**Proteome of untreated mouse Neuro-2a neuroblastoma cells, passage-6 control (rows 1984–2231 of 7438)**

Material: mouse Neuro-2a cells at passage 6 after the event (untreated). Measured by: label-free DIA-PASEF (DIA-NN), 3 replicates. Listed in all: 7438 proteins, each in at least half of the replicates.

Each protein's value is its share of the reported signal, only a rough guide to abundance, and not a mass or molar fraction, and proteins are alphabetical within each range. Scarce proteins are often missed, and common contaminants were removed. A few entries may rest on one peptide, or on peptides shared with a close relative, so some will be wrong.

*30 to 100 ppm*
{"Gene": "Aamp", "Description": "Angio-associated migratory protein"}
{"Gene": "Acsl6", "Description": "Long-chain-fatty-acid--CoA ligase 6"}
{"Gene": "Adprh", "Description": "ADP-ribosylhydrolase ARH1"}
{"Gene": "Afdn", "Description": "Afadin"}
{"Gene": "Akap1", "Description": "A-kinase anchor protein 1, mitochondrial"}
{"Gene": "Ank2", "Description": "Ankyrin-2"}
{"Gene": "Arcn1", "Description": "Coatomer subunit delta"}
{"Gene": "Arf6", "Description": "ADP-ribosylation factor 6"}
{"Gene": "Armc10", "Description": "Armadillo repeat-containing protein 10"}
{"Gene": "Arpin", "Description": "Arpin"}
{"Gene": "Ash2l", "Description": "Set1/Ash2 histone methyltransferase complex subunit ASH2"}
{"Gene": "Bace1", "Description": "Beta-secretase 1"}
{"Gene": "Baiap2", "Description": "BAR/IMD domain-containing adapter protein 2"}
{"Gene": "Bckdha", "Description": "2-oxoisovalerate dehydrogenase subunit alpha, mitochondrial"}
{"Gene": "Bod1l", "Description": "Biorientation of chromosomes in cell division protein 1-like 1"}
{"Gene": "Bpnt2", "Description": "Golgi-resident adenosine 3',5'-bisphosphate 3'-phosphatase"}
{"Gene": "Braf", "Description": "Serine/threonine-protein kinase B-raf"}
{"Gene": "Brix1", "Description": "Ribosome biogenesis protein BRX1 homolog"}
{"Gene": "Btbd2", "Description": "BTB (POZ) domain-containing 2"}
{"Gene": "Bud31", "Description": "Protein BUD31 homolog"}
{"Gene": "Cdc37", "Description": "Hsp90 co-chaperone Cdc37"}
{"Gene": "Cdca8", "Description": "Borealin"}
{"Gene": "Cdk11b", "Description": "Cyclin-dependent kinase 11B"}
{"Gene": "Cdkn1b", "Description": "Cyclin-dependent kinase inhibitor 1B"}
{"Gene": "Cdkn2aip", "Description": "CDKN2A-interacting protein"}
{"Gene": "Cemip2", "Description": "Cell surface hyaluronidase"}
{"Gene": "Cetn2", "Description": "Centrin-2"}
{"Gene": "Cetn3", "Description": "Centrin-3"}
{"Gene": "Chchd1", "Description": "Small ribosomal subunit protein mS37"}
{"Gene": "Chlsn", "Description": "Cholesin"}
{"Gene": "Chmp1a", "Description": "Charged multivesicular body protein 1a"}
{"Gene": "Chordc1", "Description": "Cysteine and histidine-rich domain-containing protein 1"}
{"Gene": "Cmc2", "Description": "COX assembly mitochondrial protein 2 homolog"}
{"Gene": "Cmtm7", "Description": "CKLF-like MARVEL transmembrane domain-containing protein 7"}
{"Gene": "Cmtr1", "Description": "Cap-specific mRNA (nucleoside-2'-O-)-methyltransferase 1"}
{"Gene": "Cnp", "Description": "2',3'-cyclic-nucleotide 3'-phosphodiesterase"}
{"Gene": "Coa7", "Description": "Cytochrome c oxidase assembly factor 7"}
{"Gene": "Coa8", "Description": "Cytochrome c oxidase assembly factor 8"}
{"Gene": "Coil", "Description": "Coilin"}
{"Gene": "Comt", "Description": "Catechol O-methyltransferase"}
{"Gene": "Cope", "Description": "Coatomer subunit epsilon"}
{"Gene": "Copg1", "Description": "Coatomer subunit gamma-1"}
{"Gene": "Cops2", "Description": "COP9 signalosome complex subunit 2"}
{"Gene": "Coq10a", "Description": "Coenzyme Q10A"}
{"Gene": "Coq4", "Description": "Ubiquinone biosynthesis protein COQ4 homolog, mitochondrial"}
{"Gene": "Coq6", "Description": "Ubiquinone biosynthesis monooxygenase COQ6, mitochondrial"}
{"Gene": "Cpsf1", "Description": "Cleavage and polyadenylation specificity factor subunit 1"}
{"Gene": "Csnk1d", "Description": "Casein kinase I isoform delta"}
{"Gene": "Cstf1", "Description": "Cleavage stimulation factor subunit 1"}
{"Gene": "Ctr9", "Description": "RNA polymerase-associated protein CTR9 homolog"}
{"Gene": "Dbt", "Description": "Lipoamide acyltransferase component of branched-chain alpha-keto acid dehydrogenase complex, mitochondrial"}
{"Gene": "Dcaf13", "Description": "DDB1- and CUL4-associated factor 13"}
{"Gene": "Dctn3", "Description": "Dynactin subunit 3"}
{"Gene": "Ddt", "Description": "D-dopachrome decarboxylase"}
{"Gene": "Ddx10", "Description": "Probable ATP-dependent RNA helicase DDX10"}
{"Gene": "Denr", "Description": "Density-regulated protein"}
{"Gene": "Desi1", "Description": "Desumoylating isopeptidase 1"}
{"Gene": "Dhfr", "Description": "Dihydrofolate reductase"}
{"Gene": "Diaph1", "Description": "Protein diaphanous homolog 1"}
{"Gene": "Dnajc19", "Description": "Mitochondrial import inner membrane translocase subunit TIM14"}
{"Gene": "Dnm1l", "Description": "Dynamin-1-like protein"}
{"Gene": "Ebpl", "Description": "Emopamil-binding protein-like"}
{"Gene": "Eef1e1", "Description": "Eukaryotic translation elongation factor 1 epsilon-1"}
{"Gene": "Ehmt1", "Description": "Histone-lysine N-methyltransferase EHMT1"}
{"Gene": "Ehmt2", "Description": "Histone-lysine N-methyltransferase EHMT2"}
{"Gene": "Elovl4", "Description": "Very long chain fatty acid elongase 4"}
{"Gene": "Emc4", "Description": "ER membrane protein complex subunit 4"}
{"Gene": "Enpp4", "Description": "Bis(5'-adenosyl)-triphosphatase enpp4"}
{"Gene": "Ephx1", "Description": "Epoxide hydrolase 1"}
{"Gene": "Ethe1", "Description": "Persulfide dioxygenase ETHE1, mitochondrial"}
{"Gene": "Exd2", "Description": "Exonuclease 3'-5' domain-containing protein 2"}
{"Gene": "Exosc4", "Description": "Exosome complex component RRP41"}
{"Gene": "Fads1/Fads2", "Description": "Acyl-CoA (8-3)-desaturase"}
{"Gene": "Farp1", "Description": "FERM, ARHGEF and pleckstrin domain-containing protein 1"}
{"Gene": "Fdx1", "Description": "Adrenodoxin, mitochondrial"}
{"Gene": "Flad1", "Description": "FAD synthase"}
{"Gene": "Gabarap/Gabarapl1/Gabarapl2", "Description": "Gamma-aminobutyric acid receptor-associated protein"}
{"Gene": "Gart", "Description": "Trifunctional purine biosynthetic protein adenosine-3"}
{"Gene": "Gatc", "Description": "Glutamyl-tRNA(Gln) amidotransferase subunit C, mitochondrial"}
{"Gene": "Gosr2", "Description": "Golgi SNAP receptor complex member 2"}
{"Gene": "Gpat4", "Description": "Glycerol-3-phosphate acyltransferase 4"}
{"Gene": "Gpr107", "Description": "Protein GPR107"}
{"Gene": "Grb2", "Description": "Growth factor receptor-bound protein 2"}
{"Gene": "Gse1", "Description": "Genetic suppressor element 1"}
{"Gene": "H3-5/H3-3a", "Description": "Histone H3.3C"}
{"Gene": "Hax1", "Description": "HCLS1-associated protein X-1"}
{"Gene": "Hgs", "Description": "Hepatocyte growth factor-regulated tyrosine kinase substrate"}
{"Gene": "Hmgn3", "Description": "High mobility group nucleosome-binding domain-containing protein 3"}
{"Gene": "Hmmr", "Description": "Hyaluronan mediated motility receptor"}
{"Gene": "Hpf1", "Description": "Histone PARylation factor 1"}
{"Gene": "Hprt1", "Description": "Hypoxanthine-guanine phosphoribosyltransferase"}
{"Gene": "Hras/Nras", "Description": "GTPase HRas"}
{"Gene": "Hscb", "Description": "Iron-sulfur cluster co-chaperone protein HscB"}
{"Gene": "Hspa4l", "Description": "Heat shock 70 kDa protein 4L"}
{"Gene": "Impa1", "Description": "Inositol monophosphatase 1"}
{"Gene": "Ipo7", "Description": "Importin-7"}
{"Gene": "Irf2bp1", "Description": "Interferon regulatory factor 2-binding protein 1"}
{"Gene": "Isoc2a", "Description": "Isochorismatase domain-containing protein 2A"}
{"Gene": "Itga1", "Description": "Integrin alpha-1"}
{"Gene": "Itm2b", "Description": "Integral membrane protein 2B"}
{"Gene": "Iws1", "Description": "Protein IWS1 homolog"}
{"Gene": "Kif20a", "Description": "Kinesin-like protein KIF20A"}
{"Gene": "Kif22", "Description": "Kinesin-like protein KIF22"}
{"Gene": "Lamc1", "Description": "Laminin subunit gamma-1"}
{"Gene": "Larp4b", "Description": "La-related protein 4B"}
{"Gene": "Ldlr", "Description": "Low-density lipoprotein receptor"}
{"Gene": "Lrrc40", "Description": "Leucine-rich repeat-containing protein 40"}
{"Gene": "Lrrc7", "Description": "Leucine-rich repeat-containing protein 7"}
{"Gene": "Lsm2", "Description": "U6 snRNA-associated Sm-like protein LSm2"}
{"Gene": "Madd", "Description": "MAP kinase-activating death domain protein"}
{"Gene": "Man1c1", "Description": "alpha-1,2-Mannosidase"}
{"Gene": "Man2b2", "Description": "Epididymis-specific alpha-mannosidase"}
{"Gene": "Mapk3", "Description": "Mitogen-activated protein kinase 3"}
{"Gene": "Mat2b", "Description": "Methionine adenosyltransferase 2 subunit beta"}
{"Gene": "Mblac2", "Description": "Acyl-coenzyme A thioesterase MBLAC2"}
{"Gene": "Mcrip1", "Description": "Mapk-regulated corepressor-interacting protein 1"}
{"Gene": "Me1", "Description": "NADP-dependent malic enzyme"}
{"Gene": "Med22", "Description": "Mediator of RNA polymerase II transcription subunit 22"}
{"Gene": "Mgarp", "Description": "Protein MGARP"}
{"Gene": "Mlh3", "Description": "MutL homolog 3"}
{"Gene": "Mprip", "Description": "Myosin phosphatase Rho-interacting protein"}
{"Gene": "Mrpl10", "Description": "Large ribosomal subunit protein uL10m"}
{"Gene": "Mrpl13", "Description": "Large ribosomal subunit protein uL13m"}
{"Gene": "Mrpl23", "Description": "Large ribosomal subunit protein uL23m"}
{"Gene": "Mrpl34", "Description": "Large ribosomal subunit protein bL34m"}
{"Gene": "Mrpl37", "Description": "Large ribosomal subunit protein mL37"}
{"Gene": "Mrpl44", "Description": "Large ribosomal subunit protein mL44"}
{"Gene": "Mtch1", "Description": "Mitochondrial carrier homolog 1"}
{"Gene": "Naglu", "Description": "Alpha-N-acetylglucosaminidase"}
{"Gene": "Naxd", "Description": "ATP-dependent (S)-NAD(P)H-hydrate dehydratase"}
{"Gene": "Ncs1", "Description": "Neuronal calcium sensor 1"}
{"Gene": "Ndufc2", "Description": "NADH dehydrogenase [ubiquinone] 1 subunit C2"}
{"Gene": "Nfib", "Description": "Nuclear factor 1 B-type"}
{"Gene": "Nfxl1", "Description": "Nuclear transcription factor, X-box-binding-like 1"}
{"Gene": "Nherf1", "Description": "Na(+)/H(+) exchange regulatory cofactor NHE-RF1"}
{"Gene": "Nkrf", "Description": "NF-kappa-B-repressing factor"}
{"Gene": "Noc3l", "Description": "Nucleolar complex protein 3 homolog"}
{"Gene": "Noc4l", "Description": "Nucleolar complex protein 4 homolog"}
{"Gene": "Nol6", "Description": "Nucleolar protein 6"}
{"Gene": "Nol9", "Description": "Polynucleotide 5'-hydroxyl-kinase NOL9"}
{"Gene": "Nop14", "Description": "Nucleolar protein 14"}
{"Gene": "Nop53", "Description": "Ribosome biogenesis protein NOP53"}
{"Gene": "Nradd", "Description": "Death domain-containing membrane protein NRADD"}
{"Gene": "Nup188", "Description": "Nucleoporin NUP188"}
{"Gene": "Nup37", "Description": "Nucleoporin Nup37"}
{"Gene": "Odr4", "Description": "Protein odr-4 homolog"}
{"Gene": "Opa3", "Description": "Optic atrophy 3 protein homolog"}
{"Gene": "Os9", "Description": "Protein OS-9"}
{"Gene": "Paf1", "Description": "RNA polymerase II-associated factor 1 homolog"}
{"Gene": "Pcbp4", "Description": "Poly(rC)-binding protein 4"}
{"Gene": "Pcyox1l", "Description": "Prenylcysteine oxidase 1-like"}
{"Gene": "Peg3", "Description": "Paternally-expressed gene 3 protein"}
{"Gene": "Pex13", "Description": "Peroxisomal membrane protein PEX13"}
{"Gene": "Phc2", "Description": "Polyhomeotic-like protein 2"}
{"Gene": "Phox2a", "Description": "Paired mesoderm homeobox protein 2A"}
{"Gene": "Pi4ka", "Description": "Phosphatidylinositol 4-kinase alpha"}
{"Gene": "Pik3r4", "Description": "Phosphoinositide 3-kinase regulatory subunit 4"}
{"Gene": "Plch1", "Description": "1-phosphatidylinositol 4,5-bisphosphate phosphodiesterase eta-1"}
{"Gene": "Plscr1", "Description": "Phospholipid scramblase 1"}
{"Gene": "Plxnb2", "Description": "Plexin-B2"}
{"Gene": "Polr1d", "Description": "DNA-directed RNA polymerases I and III subunit RPAC2"}
{"Gene": "Polr2i", "Description": "DNA-directed RNA polymerase II subunit RPB9"}
{"Gene": "Ppil1", "Description": "Peptidyl-prolyl cis-trans isomerase-like 1"}
{"Gene": "Ppm1l", "Description": "Protein phosphatase 1L"}
{"Gene": "Ppp1r8", "Description": "Nuclear inhibitor of protein phosphatase 1"}
{"Gene": "Ppp3ca/Ppp3cb/Ppp3cc", "Description": "Protein phosphatase 3 catalytic subunit alpha"}
{"Gene": "Ppp4c", "Description": "Serine/threonine-protein phosphatase 4 catalytic subunit"}
{"Gene": "Prpsap1", "Description": "Phosphoribosyl pyrophosphate synthase-associated protein 1"}
{"Gene": "Psmc3ip", "Description": "Homologous-pairing protein 2 homolog"}
{"Gene": "Psmd9", "Description": "26S proteasome non-ATPase regulatory subunit 9"}
{"Gene": "Psme2", "Description": "Proteasome activator complex subunit 2"}
{"Gene": "Ptpa", "Description": "Serine/threonine-protein phosphatase 2A activator"}
{"Gene": "Pycr3", "Description": "Pyrroline-5-carboxylate reductase 3"}
{"Gene": "Q91WE4", "Description": "UPF0729 protein C18orf32 homolog"}
{"Gene": "Rab27a", "Description": "Ras-related protein Rab-27A"}
{"Gene": "Rab3d", "Description": "Ras-related protein Rab-3D"}
{"Gene": "Racgap1", "Description": "Rac GTPase-activating protein 1"}
{"Gene": "Rad21", "Description": "Double-strand-break repair protein rad21 homolog"}
{"Gene": "Rbm12", "Description": "RNA-binding protein 12"}
{"Gene": "Rbm22", "Description": "Pre-mRNA-splicing factor RBM22"}
{"Gene": "Rbm4b", "Description": "RNA-binding protein 4B"}
{"Gene": "Rbpms", "Description": "RNA-binding protein with multiple splicing"}
{"Gene": "Rcor3", "Description": "REST corepressor 3"}
{"Gene": "Rfc3", "Description": "Replication factor C subunit 3"}
{"Gene": "Rpgr", "Description": "X-linked retinitis pigmentosa GTPase regulator"}
{"Gene": "Sae1", "Description": "SUMO-activating enzyme subunit 1"}
{"Gene": "Samhd1", "Description": "Deoxynucleoside triphosphate triphosphohydrolase SAMHD1"}
{"Gene": "Scamp5", "Description": "Secretory carrier-associated membrane protein 5"}
{"Gene": "Scrn1", "Description": "Secernin-1"}
{"Gene": "Sh3bgrl", "Description": "Adapter Sh3bgrl"}
{"Gene": "Slc25a20", "Description": "Mitochondrial carnitine/acylcarnitine carrier protein"}
{"Gene": "Slco3a1", "Description": "Solute carrier organic anion transporter family member 3A1"}
{"Gene": "Snx4", "Description": "Sorting nexin-4"}
{"Gene": "Sparc", "Description": "SPARC"}
{"Gene": "Spr", "Description": "Sepiapterin reductase"}
{"Gene": "Spryd7", "Description": "SPRY domain-containing protein 7"}
{"Gene": "Srpk1", "Description": "SRSF protein kinase 1"}
{"Gene": "Srsf4", "Description": "Serine/arginine-rich-splicing factor 4"}
{"Gene": "Ssu72", "Description": "RNA polymerase II subunit A C-terminal domain phosphatase SSU72"}
{"Gene": "Stag1/Stag2", "Description": "Cohesin subunit SA-1"}
{"Gene": "Stag2", "Description": "Cohesin subunit SA-2"}
{"Gene": "Stbd1", "Description": "Starch-binding domain-containing protein 1"}
{"Gene": "Sugt1", "Description": "Protein SGT1 homolog"}
{"Gene": "Supt5h", "Description": "Transcription elongation factor SPT5"}
{"Gene": "Swi5", "Description": "DNA repair protein SWI5 homolog"}
{"Gene": "Syngr1", "Description": "Synaptogyrin-1"}
{"Gene": "Syp", "Description": "Synaptophysin"}
{"Gene": "Syt1/Syt2", "Description": "Synaptotagmin-1"}
{"Gene": "Taf12", "Description": "Transcription initiation factor TFIID subunit 12"}
{"Gene": "Tars2", "Description": "Threonine--tRNA ligase, mitochondrial"}
{"Gene": "Tex15", "Description": "Testis-expressed protein 15"}
{"Gene": "Tfe3", "Description": "Transcription factor E3"}
{"Gene": "Thyn1", "Description": "Thymocyte nuclear protein 1"}
{"Gene": "Timm29", "Description": "Mitochondrial import inner membrane translocase subunit Tim29"}
{"Gene": "Tiprl", "Description": "TIP41-like protein"}
{"Gene": "Tln1", "Description": "Talin-1"}
{"Gene": "Tma16", "Description": "Translation machinery-associated protein 16"}
{"Gene": "Tmed1", "Description": "Transmembrane emp24 domain-containing protein 1"}
{"Gene": "Tmem181a", "Description": "Transmembrane protein 181A"}
{"Gene": "Tmem209", "Description": "Transmembrane protein 209"}
{"Gene": "Tmem59", "Description": "Transmembrane protein 59"}
{"Gene": "Tmem63b", "Description": "Mechanosensitive cation channel TMEM63B"}
{"Gene": "Tmem9", "Description": "Proton-transporting V-type ATPase complex assembly regulator TMEM9"}
{"Gene": "Tmf1", "Description": "TATA element modulatory factor"}
{"Gene": "Tmtc3", "Description": "Protein O-mannosyl-transferase TMTC3"}
{"Gene": "Tnip1", "Description": "TNFAIP3-interacting protein 1"}
{"Gene": "Tor1b", "Description": "Torsin-1B"}
{"Gene": "Tor3a", "Description": "Torsin-3A"}
{"Gene": "Tpp1", "Description": "Tripeptidyl-peptidase 1"}
{"Gene": "Twf1", "Description": "Twinfilin-1"}
{"Gene": "Txndc15", "Description": "Thioredoxin domain-containing protein 15"}
{"Gene": "Ufsp2", "Description": "Ufm1-specific protease 2"}
{"Gene": "Ugp2", "Description": "UTP--glucose-1-phosphate uridylyltransferase"}
{"Gene": "Umps", "Description": "Uridine 5'-monophosphate synthase"}
{"Gene": "Use1", "Description": "Vesicle transport protein USE1"}
{"Gene": "Utp11", "Description": "Probable U3 small nucleolar RNA-associated protein 11"}
{"Gene": "Utp20", "Description": "Small subunit processome component 20 homolog"}
{"Gene": "Vasp", "Description": "Vasodilator-stimulated phosphoprotein"}
{"Gene": "Vma21", "Description": "Vacuolar ATPase assembly integral membrane protein Vma21"}
{"Gene": "Vps4b", "Description": "Vacuolar protein sorting-associated protein 4B"}
{"Gene": "Washc2", "Description": "WASH complex subunit 2"}
{"Gene": "Wasl", "Description": "Actin nucleation-promoting factor WASL"}
{"Gene": "Wdr33", "Description": "pre-mRNA 3' end processing protein WDR33"}
{"Gene": "Xab2", "Description": "Pre-mRNA-splicing factor SYF1"}
{"Gene": "Ykt6", "Description": "Synaptobrevin homolog YKT6"}
{"Gene": "Zc3h15", "Description": "Zinc finger CCCH domain-containing protein 15"}
{"Gene": "Zmynd8", "Description": "Zinc finger, MYND-type-containing 8"}
{"Gene": "Znf687", "Description": "Zinc finger protein 687"}